## Mus musculus Gfra1 GDNF family receptor alpha-1

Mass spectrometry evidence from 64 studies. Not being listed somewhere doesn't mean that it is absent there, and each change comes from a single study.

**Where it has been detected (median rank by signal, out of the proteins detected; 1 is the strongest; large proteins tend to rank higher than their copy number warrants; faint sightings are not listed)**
* cerebrospinal fluid [rank 570 of 1900 (3 studies, 420 to 1100)]
* dentate gyrus [rank 2200 of 4700 (1 study)]
* thalamus [rank 3000 of 8800 (1 study)]
* hypothalamus [rank 2800 of 6700 (4 studies, 2500 to 4000)]
* striatum [rank 3300 of 7200 (4 studies, 3200 to 3400)]
* hippocampus [rank 3600 of 6600 (10 studies, middle half 3000 to 3800)]
* hepatocytes [rank 3300 of 5300 (2 studies, 2500 to 4100)]
* liver [rank 3700 of 6500 (17 studies, middle half 3200 to 4500)]
* hippocampal neurons [rank 4300 of 8000 (1 study)]
* retina [rank 3800 of 6100 (3 studies, 1600 to 3800)]
* cerebral cortex [rank 4100 of 7200 (3 studies, 2900 to 4500)]
* brain [rank 4300 of 7700 (8 studies, middle half 3900 to 4900)]
* embryo head [rank 4300 of 7400 (1 study)]
* embryonic fibroblasts [rank 4600 of 7700 (1 study)]
* cortical neurons [rank 4900 of 8600 (1 study)]

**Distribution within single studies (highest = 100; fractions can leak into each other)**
* hippocampus 100, cerebellum 51, cerebral cortex 48
* septum 100, tectum 81, striatum 67, hippocampus 59, down to frontal cortex 39

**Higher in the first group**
* Zbed6 knockout vs wild type [C2C12 mouse myoblast cells]: 2.7x
* lysolecithin lesion at 7 dpi vs no injection [corpus callosum of mice]: 1.7x (n=4)
* lysolecithin lesion at 14 dpi vs no injection [corpus callosum of mice]: 1.5x (n=5)
* spared nerve injury vs sham, 7 days after surgery [L3-5 dorsal root ganglia of 4-week-old male mice]: 1.6x (n=6)
* spared nerve injury vs sham, 7 days after surgery [L3-5 dorsal root ganglia of 12-week-old male mice]: 1.6x (n=6)
* spared nerve injury vs sham, 10 days after surgery [L3-5 dorsal root ganglia of 4-week-old male mice]: 1.5x (n=6)
* spared nerve injury vs sham, 10 days after surgery [L3-5 dorsal root ganglia of 12-week-old female mice]: 1.6x (n=6); this study has 4 more such comparisons
* cold (5 °C) vs thermoneutral (30 °C), 3 weeks [liver of male C57BL/6J mice]: 1.9x (n=8)
* C26 tumour-bearing cachexia vs PBS control, both vehicle-treated [liver of adult male CD2F1 mice]: 1.7x (n=4)
* spared nerve injury vs sham surgery, 7 days after [sciatic nerve of 4-week-old female mice]: 2.7x (n=6)
* spared nerve injury vs sham surgery, 14 days after [sciatic nerve of 4-week-old female mice]: 2.6x (n=5)
* spared nerve injury vs sham surgery, 7 days after [sciatic nerve of 12-week-old male mice]: 2.8x (n=6)
* spared nerve injury vs sham surgery, 7 days after [sciatic nerve of 4-week-old male mice]: 2.8x (n=6)
* spared nerve injury vs sham surgery, 14 days after [sciatic nerve of 4-week-old male mice]: 2.9x (n=6)

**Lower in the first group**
* trametinib plus nintedanib (3 days) vs untreated [secreted proteins in concentrated culture supernatant of mouse 9091 pancreatic cancer cells]: quantified only in 9091 control (n=3)
* oxaliplatin (50 uM, 48 h) vs vehicle [cultured dorsal root ganglion explants of adult wild-type mice]: 4.1x (n=4)
* oxaliplatin (25 uM, 48 h) vs vehicle [cultured dorsal root ganglion explants of adult wild-type mice]: 2.7x (n=4)
* CGI-58 ASO vs control ASO, both on CDAHFD [liver of mice fed a choline-deficient, L-amino acid-defined, high-fat diet]: 1.6x (n=6)
* hepatocyte Tsc1 knockout vs wild type [livers of adult female mice after 24 h fasting]: 1.3x (n=4)
* hepatocyte Tsc1 knockout with RagA GTP vs wild type [livers of adult female mice after 24 h fasting]: 1.5x (n=4)
* 24 h 2D culture of primary hepatocytes vs whole liver [primary hepatocytes isolated from liver of adult male C57BL/6NTac mice and 2D-cultured vs liver of adult male C57BL/6NTac mice]: 4x (n=8)

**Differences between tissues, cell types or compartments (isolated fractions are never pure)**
* dorsal spinal cord vs dorsal root ganglia [Mus musculus]: 2.5x higher (n=6)
* cranial vs spinal motor neurons, both untreated at 0 h [Mus musculus]: 2.9x higher (n=2)
* lung vs liver, ZT7 [Mus musculus nuclear extract]: quantified only in Liver ZT7 (n=3)
* lung vs liver, ZT10 [Mus musculus nuclear extract]: quantified only in Liver ZT10 (n=3)